CTHT_0068610 (Uncharacterized protein), Chaetomium thermophilum

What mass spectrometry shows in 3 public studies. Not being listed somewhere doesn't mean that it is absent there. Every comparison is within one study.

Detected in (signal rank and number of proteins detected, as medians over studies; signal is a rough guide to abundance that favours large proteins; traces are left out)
• cultured cells: no. 2000 of 5000 (1 study)
• mycelium: no. 1900 of 3700 (1 study)

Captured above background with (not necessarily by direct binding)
• SND3-TwinStrep/CCDC47-FLAG pull-down vs wild-type control pull-down, both in the ribosome-pellet fraction [ribosome-pellet fraction of anti-FLAG pull-downs from Chaetomium thermophilum membranes]: quantified only in SND3/CCDC47 pellet (n=4)